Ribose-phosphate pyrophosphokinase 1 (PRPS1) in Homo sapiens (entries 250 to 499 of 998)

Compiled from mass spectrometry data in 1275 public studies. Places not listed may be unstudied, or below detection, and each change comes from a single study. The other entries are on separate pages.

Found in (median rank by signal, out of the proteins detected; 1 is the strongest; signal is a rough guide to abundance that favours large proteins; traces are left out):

IMR-32 cells | #710 of 3200 (1 study)
peripheral blood mononuclear cells | #1000 of 6300 (3 studies, 920 to 2800)
interventricular septum | #930 of 5400 (1 study)
MIA PaCa-2 cells | #910 of 5100 (13 studies, middle half 690 to 1100)
OCI-Ly1 cells | #1100 of 7900 (1 study)
SK-N-BE(2) cells (Homo sapiens with Human alphaherpesvirus 3) | #950 of 5600 (1 study)
bile | #580 of 2000 (2 studies, 500 to 660)
pancreas | #860 of 4500 (5 studies, 780 to 2600)
pancreatic islets | #880 of 4700 (3 studies, 660 to 1500)
SK-OV-3 cells | #900 of 4900 (2 studies, 660 to 1100)
ACHN cells | #750 of 3400 (1 study)
BEAS-2B cells | #930 of 5100 (2 studies, 770 to 1100)
A673 cells | #1000 of 5900 (2 studies, 670 to 1300)
Patu-T cells | #680 of 2800 (1 study)
iPSC-derived macrophages | #880 of 4500 (4 studies, 500 to 3500)
head and neck squamous cell carcinoma tumor | #1300 of 9200 (1 study)
NALM-6 cells | #1200 of 8100 (1 study)
LGG275 astrocytoma cells | #960 of 5300 (1 study)
HFF-1 cells (Homo sapiens with Monkeypox virus) | #730 of 3000 (1 study)
lentoid bodies | #1200 of 8700 (1 study)
D283 Med cells | #1300 of 9600 (1 study)
mobilized peripheral blood CD34+ cells | #1200 of 8300 (1 study)
gastric cancer cell lines | #1200 of 7500 (1 study)
A-498 cells | #980 of 5300 (2 studies, 950 to 1000)
cytotrophoblast progenitor cells | #720 of 2900 (1 study)
meninges | #710 of 2800 (2 studies, 510 to 900)
retinal pigment epithelium | #1100 of 7100 (1 study)
OV81.2 cells | #1100 of 7200 (1 study)
PC-3 cells | #1000 of 5800 (10 studies, middle half 880 to 1200)
hepatocytes | #810 of 3500 (7 studies, 650 to 1000)
coronary artery smooth muscle cells | #820 of 3600 (2 studies, 600 to 1000)
SD-1 cells | #1000 of 5700 (1 study)
synovial fibroblasts | #1100 of 6000 (1 study)
liver | #950 of 4800 (18 studies, middle half 770 to 1700)
pluripotent stem cell-derived neurons | #880 of 4100 (1 study)
HPDE cells | #700 of 2500 (1 study)
KM12C cells | #1100 of 6800 (1 study)
PNT1A cells | #1000 of 5300 (1 study)
HEK293 Flp-In cells | #1300 of 8400 (1 study)
sperm | #980 of 5000 (5 studies, 360 to 1500)
glioma stem cells | #1200 of 7000 (1 study)
NCM460 cells | #520 of 1300 (1 study)
stem cell-derived islets | #960 of 4700 (1 study)
patient-derived tumoroids | #1100 of 6600 (1 study)
HL-60 cells | #1000 of 5300 (5 studies, 540 to 2700)
middle temporal gyrus | #800 of 3200 (1 study)
endothelial cells | #930 of 4300 (1 study)
QBI-293 cells | #1200 of 7000 (1 study)
Purkinje cells | #820 of 3400 (1 study)
H1688 cells | #660 of 2200 (1 study)
Huh7 cells (Homo sapiens with MERS coronavirus) | #1200 of 6900 (1 study)
peripheral blood leukemia cells | #1100 of 5600 (3 studies, 1100 to 1200)
BE(2)-C cells | #1000 of 5400 (2 studies, 940 to 1200)
HEL cells | #1100 of 5500 (1 study)
AMO-1 cells | #1000 of 5300 (1 study)
MDA-MB-436 cells | #580 of 1600 (1 study)
neutrophils | #920 of 4100 (2 studies, 760 to 1100)
MOLM-13 cells | #1100 of 5800 (3 studies, 480 to 1800)
bone marrow plasma cells | #1000 of 4900 (2 studies, 800 to 1200)
T-REx-293 cells | #1200 of 7100 (2 studies, 640 to 1800)
T24 cells | #1100 of 5700 (3 studies, 1000 to 2100)
mammary epithelial and breast cancer cell lines | #950 of 4300 (1 study)
Flp-In 293 cells | #1300 of 7700 (1 study)
colorectal cancer organoid cells | #1000 of 4700 (2 studies, 620 to 1400)
iPSC-derived neurons | #1200 of 6600 (5 studies, 300 to 1800)
HEL92.1.7 cells | #1100 of 5800 (1 study)
iPSC-derived microglia | #1200 of 6500 (3 studies, 940 to 3800)
EA.hy926 cells | #1300 of 7900 (2 studies, 860 to 1800)
A549-hACE2 cells (Homo sapiens with Severe acute respiratory syndrome coronavirus 2) | #1200 of 6700 (1 study)
Caki-1 cells | #790 of 2800 (2 studies, 780 to 800)
BT-549 cells | #1200 of 5900 (4 studies, 580 to 1500)
metastatic pancreatic ductal adenocarcinoma tumor | #1300 of 7000 (1 study)
pancreatic neuroendocrine neoplasm | #1300 of 7000 (1 study)
iPSC-derived retinal pigment epithelium | #1300 of 7600 (1 study)
monocyte-derived dendritic cells | #700 of 2100 (1 study)
B-ALL cells | #650 of 1800 (1 study)
HUVEC-CS cells | #1200 of 5900 (1 study)
CD4+ CAR-T cells | #1100 of 5100 (1 study)
glioblastoma | #1100 of 5000 (6 studies, 710 to 4400)
A549-hACE2 cells | #1300 of 6700 (1 study)
KYSE-270 cells | #1400 of 8300 (1 study)
KM12 cells | #1100 of 5500 (2 studies, 630 to 1700)
MFM223 and MDA-MB-231 cells | #1300 of 6900 (1 study)
fibroblasts | #1200 of 5700 (6 studies, 820 to 4500)
skeletal muscle fibers | #690 of 2000 (7 studies, 540 to 940)
HPNE cells | #1100 of 4900 (1 study)
SCC13 cells | #1000 of 4400 (1 study)
MDA-MB-231 cells | #1000 of 4200 (37 studies, middle half 660 to 1800)
myospheres | #780 of 2500 (1 study)
T cells | #960 of 3700 (7 studies, 360 to 1400)
OE33 cells | #1100 of 4600 (2 studies)
astrocytes | #1000 of 4000 (3 studies, 750 to 2100)
RPMI-8226 cells | #1100 of 4900 (3 studies, 640 to 1900)
pancreatic duct-like organoids | #1100 of 5200 (2 studies, 1100 to 1200)
medulla oblongata | #860 of 2900 (1 study)
ME-1 cells | #1200 of 5800 (1 study)
stem cell-derived cerebral organoids | #1200 of 5600 (1 study)
liver sinusoidal endothelial cells | #1300 of 6800 (1 study)
NCI-H1650 cells | #930 of 3300 (1 study)
SiHa cells (Homo sapiens with Human papillomavirus type 16) | #1000 of 3900 (1 study)
frontal lobe | #880 of 3000 (1 study)
HFF-1 cells | #1000 of 4000 (3 studies, 780 to 1100)
SK-MEL-2 cells | #1300 of 6600 (1 study)
alveolar type 2 epithelial cells | #830 of 2600 (1 study)
HT-1080 cells | #1200 of 5000 (5 studies, 510 to 2500)
sensorimotor cortex | #930 of 3200 (1 study)
CD4+ T cells | #1200 of 5200 (4 studies, 600 to 3900)
LS180 cells | #1700 of 11000 (1 study)
prostate tumor xenograft | #640 of 1500 (1 study)
SU-DIPGXIII cells | #840 of 2600 (1 study)
ovarian tumor | #1400 of 7300 (3 studies, 610 to 3500)
left atrium | #1200 of 5300 (1 study)
small airway | #850 of 2600 (1 study)
THP-1 cells | #1200 of 5500 (14 studies, middle half 690 to 1600)
craniopharyngioma | #1000 of 3600 (1 study)
tumor-associated macrophages | #1100 of 4700 (2 studies, 700 to 1600)
HCT116 cells | #1200 of 5300 (31 studies, middle half 880 to 2200)
SUP-T1 cells | #870 of 2700 (2 studies, 530 to 1200)
NCI-H929 cells | #1500 of 8500 (1 study)
type 2 skeletal muscle fibers | #730 of 1900 (1 study)
brain microvascular endothelial cells | #1200 of 4900 (5 studies, 1100 to 1700)
acute myeloid leukemia cells | #1100 of 4300 (1 study)
LM2 cells | #1500 of 7400 (1 study)
bone marrow mesenchymal progenitor cells | #1000 of 3500 (1 study)
Capan-2 cells | #830 of 2400 (3 studies, 800 to 2600)
adipocytes | #940 of 3000 (1 study)
cortical plate | #860 of 2600 (1 study)
peripheral blood AML blasts | #1300 of 5500 (1 study)
lung tumor | #1200 of 5100 (4 studies, 870 to 2300)
umbilical vein endothelial cells | #1300 of 5600 (4 studies, 580 to 2000)
22Rv1 cells | #1200 of 5100 (8 studies, middle half 810 to 1900)
neural progenitor cells | #1200 of 4700 (4 studies, 920 to 1800)
lung microvascular endothelial cells | #1200 of 4600 (1 study)
SK-MEL-239 cells | #1200 of 4700 (1 study)
Huh7 cells | #1500 of 7200 (11 studies, middle half 1300 to 2200)
diffuse intrinsic pontine glioma cells | #880 of 2600 (1 study)
Calu-3 cells (Homo sapiens with Severe acute respiratory syndrome coronavirus 2) | #1500 of 7400 (4 studies, 1000 to 2300)
cultured adipocytes | #1400 of 6000 (1 study)
platelets | #980 of 3100 (3 studies, 510 to 1800)
OCI-AML3 cells | #1200 of 4300 (3 studies, 960 to 1800)
leukemic stem/progenitor cells | #1600 of 7800 (1 study)
A549 cells (Homo sapiens with Severe acute respiratory syndrome coronavirus 2) | #1200 of 4500 (3 studies, 600 to 2100)
jejunal mucosa | #1400 of 6400 (1 study)
cholangiocytes | #1500 of 7500 (1 study)
brain | #1300 of 4900 (4 studies, 550 to 1900)
epidermis | #920 of 2600 (1 study)
U-87 MG cells | #1300 of 5200 (4 studies, 1100 to 1700)
primary hepatocytes | #1300 of 4900 (3 studies, 830 to 1900)
luminal progenitor cells | #1400 of 5800 (1 study)
NT2 cells | #1400 of 6100 (2 studies, 820 to 2000)
iris | #950 of 2800 (1 study)
Huh-7 Lunet cells | #940 of 2700 (1 study)
thoracic aorta | #1500 of 6800 (1 study)
SW1463 cells | #1700 of 8600 (1 study)
SCC61 cells | #1000 of 3300 (1 study)
aortic valve | #1100 of 3800 (1 study)
dermal microvascular endothelial cells | #1500 of 6700 (2 studies, 1400 to 1600)
honeycomb cyst airway | #1100 of 3500 (1 study)
MV4-11 cells | #1500 of 6300 (6 studies, 890 to 2000)
LOUCY cells | #1100 of 3600 (1 study)
MEG-01 cells | #1600 of 7300 (2 studies, 980 to 2200)
intrahepatic cholangiocarcinoma cell lines | #950 of 2700 (1 study)
nasal epithelium ALI culture | #1200 of 4300 (1 study)
OVCAR-8 cells | #1500 of 6300 (2 studies, 1400 to 1500)
hepatocyte spheroids | #1100 of 3400 (2 studies, 730 to 1400)
Burkitt lymphoma tumor | #1300 of 4900 (1 study)
RERF-LC-KJ cells | #1100 of 3300 (1 study)
JSQ-3 cells | #1100 of 3300 (1 study)
right atrium | #1400 of 5200 (2 studies, 1200 to 1500)
cervical squamous cell carcinoma cells | #1500 of 6300 (1 study)
NCI-H292 cells | #1400 of 6000 (1 study)
cartilage chondrocytes | #1000 of 3100 (1 study)
pheochromocytoma cells | #1100 of 3600 (1 study)
breast | #1400 of 5900 (3 studies, 1200 to 2200)
MKL-1 cells (Homo sapiens with Merkel cell polyomavirus) | #1200 of 3900 (1 study)
AML cells | #1400 of 5800 (4 studies, 500 to 2400)
A2780 cells | #1500 of 6100 (4 studies, 790 to 2100)
motor cortex | #1000 of 3000 (1 study)
OMM2.5 cells | #1100 of 3400 (1 study)
surgical drain fluid | #780 of 1700 (1 study)
H1944 cells | #980 of 2700 (1 study)
kidney organoids | #1200 of 3800 (2 studies, 1100 to 1300)
CFPAC-1 cells | #890 of 2200 (2 studies, 780 to 1000)
NB4 cells | #1300 of 4900 (2 studies, 830 to 1800)
internal thoracic artery endothelial cells | #1000 of 3000 (1 study)
CD4+CCR6+ T cells | #1400 of 5000 (1 study)
skin tumor | #1500 of 6500 (1 study)
thyroid gland | #1200 of 4100 (2 studies, 800 to 1700)
A375R cells | #1400 of 5600 (1 study)
lung | #1100 of 3200 (8 studies, middle half 970 to 1400)
SNU-423 cells | #1600 of 6600 (1 study)
PeTa cells | #1200 of 3700 (1 study)
DAOY cells | #1500 of 5900 (2 studies, 630 to 2300)
SK-N-SH cells (Homo sapiens with West Nile virus) | #1100 of 3200 (1 study)
U1 cells (Homo sapiens with Human immunodeficiency virus 1) | #1600 of 6400 (1 study)
brown adipocytes | #1100 of 3100 (1 study)
medulloblastoma tumor | #1800 of 8300 (1 study)
U2OS cells | #1600 of 6400 (15 studies, middle half 940 to 2500)
gastric tumor stroma | #770 of 1500 (1 study)
foreskin fibroblasts | #1100 of 3000 (3 studies, 570 to 1100)
HPAC cells | #960 of 2400 (3 studies, 780 to 3000)
SK-N-SH cells (Homo sapiens with Japanese encephalitis virus) | #1100 of 3200 (1 study)
BxPC-3 cells | #1100 of 3300 (3 studies, 420 to 1100)
granulosa cells | #1200 of 4000 (4 studies, 900 to 2300)
exocrine pancreas parenchyma | #970 of 2500 (1 study)
U937 cells | #1400 of 5400 (6 studies, 660 to 2700)
RC-K8 cells | #1700 of 7800 (1 study)
renal proximal tubular epithelial cells (Homo sapiens with BK polyomavirus) | #1700 of 7500 (1 study)
liver spheroids | #1200 of 3700 (2 studies, 760 to 1600)
Caki-2 cells | #1100 of 3300 (1 study)
SK-MEL-28 cells | #1700 of 7000 (2 studies, 1500 to 1800)
KARPAS-45 cells | #1100 of 3400 (1 study)
HT-29 cells | #1700 of 7100 (6 studies, 1200 to 2300)
nasal epithelium ALI culture (Homo sapiens with Severe acute respiratory syndrome coronavirus 2) | #1300 of 4300 (1 study)
prefrontal cortex | #810 of 1600 (3 studies, 560 to 1600)
DU145 cells | #1600 of 6200 (2 studies, 1100 to 2000)
RD cells | #1800 of 7700 (2 studies, 1400 to 2100)
RT-112 cells | #1000 of 2600 (2 studies, 340 to 1700)
mammary xenograft tumor (Homo sapiens with Mus musculus) | #1800 of 8100 (1 study)
CD8+ T cells | #980 of 2400 (4 studies, 890 to 1500)
trigeminal ganglion | #970 of 2300 (1 study)
CD8+ T cell clones | #1100 of 2800 (1 study)
LS1034 cells | #1800 of 7900 (1 study)
renal proximal tubular epithelial cells | #1800 of 7500 (1 study)
medulloblastoma | #1800 of 7700 (2 studies, 1700 to 1900)
paraganglioma | #1200 of 3500 (1 study)
EBC-1 cells | #1700 of 7100 (1 study)
meningioma | #950 of 2100 (1 study)
HUVEC | #1700 of 6500 (5 studies, 980 to 3400)
MNT-1 cells | #1600 of 5800 (2 studies, 1400 to 1800)
tonsil | #1500 of 5000 (1 study)
ALL-SIL cells | #1200 of 3300 (1 study)
femoral artery | #1300 of 3600 (1 study)
BJ-5ta cells | #1700 of 6400 (1 study)
MCF7-TR cells | #1200 of 3100 (1 study)
BT40 cells | #1400 of 4600 (1 study)
right atrial appendage | #1300 of 3900 (1 study)
WPMY-1 cells | #1200 of 3100 (1 study)
JHOC-5 cells | #1700 of 6900 (2 studies, 1200 to 2300)
naive pluripotent stem cells | #1400 of 4300 (1 study)
RPTEC/TERT1 cells | #1200 of 3300 (2 studies, 610 to 1800)
sural nerve | #640 of 920 (1 study)
HSB-2 cells | #1200 of 3300 (1 study)
HFFF2 cells | #1800 of 6700 (1 study)
HFFF2 cells (Homo sapiens with Human betaherpesvirus 5) | #1800 of 6800 (1 study)
H1792 cells | #1200 of 2900 (1 study)
skin-derived mast cells | #1400 of 4100 (1 study)
upper respiratory tract swabs (Homo sapiens with Severe acute respiratory syndrome coronavirus 2) | #750 of 1200 (1 study)
HPAF-II cells | #1300 of 3800 (2 studies, 750 to 1900)
3D bone model | #1300 of 3300 (1 study)